Sus scrofa NCKAP1 – NCK associated protein 1 [A0A287AJY4]

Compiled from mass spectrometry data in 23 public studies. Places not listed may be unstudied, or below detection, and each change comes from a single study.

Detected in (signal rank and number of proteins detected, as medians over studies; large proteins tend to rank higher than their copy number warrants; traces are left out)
anterior pituitary cells | no. 290 of 6400 (1 study)
caudate nucleus | no. 390 of 5100 (1 study)
cerebral cortex | no. 420 of 4600 (1 study)
stomach fundus | no. 420 of 2400 (1 study)
lung lower lobe | no. 620 of 3200 (1 study)
lung upper lobe | no. 600 of 2900 (1 study)
pituitary gland | no. 1000 of 6400 (1 study)
IPEC-J2 cells | no. 640 of 2000 (1 study)
pancreatic ductal organoids | no. 1300 of 8300 (1 study)
granulosa cells | no. 910 of 3700 (2 studies, 730 to 1100)
artery | no. 760 of 2100 (1 study)
IPEC-J2 cells (Sus scrofa with Salmonella enterica) | no. 770 of 2100 (1 study)
kidney | no. 1000 of 3300 (1 study)
oocytes | no. 750 of 1700 (1 study)
duodenum | no. 1100 of 3500 (1 study)
ileum | no. 1100 of 3300 (1 study)
endometrium | no. 1400 of 5100 (1 study)
jejunum (Sus scrofa domesticus with Porcine epidemic diarrhea virus) | no. 740 of 1300 (1 study)
lung | no. 1400 of 4200 (2 studies, 1200 to 1600)
cecum | no. 1300 of 3500 (1 study)
stomach pylorus | no. 1200 of 3000 (1 study)
jejunum | no. 810 of 1300 (1 study)
jejunum | no. 1600 of 3500 (1 study)
lung | no. 1800 of 4600 (1 study)
distal colon | no. 1700 of 3200 (1 study)
pancreas | no. 2500 of 6500 (2 studies, 2300 to 2800)
proximal colon | no. 2000 of 3500 (1 study)
liver | no. 2500 of 5600 (1 study)
right ventricle | no. 2500 of 5000 (1 study)
right atrium | no. 2600 of 5200 (1 study)
left ventricle | no. 2700 of 5000 (1 study)
left atrium | no. 2800 of 5200 (1 study)
longissimus dorsi muscle | no. 3300 of 5100 (1 study)

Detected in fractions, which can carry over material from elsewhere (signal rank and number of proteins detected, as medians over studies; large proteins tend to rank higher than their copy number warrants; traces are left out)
gastric parietal cells, stimulation-associated vesicles | no. 450 of 2400 (1 study)
gastric parietal cells, tubulovesicles | no. 640 of 2400 (1 study)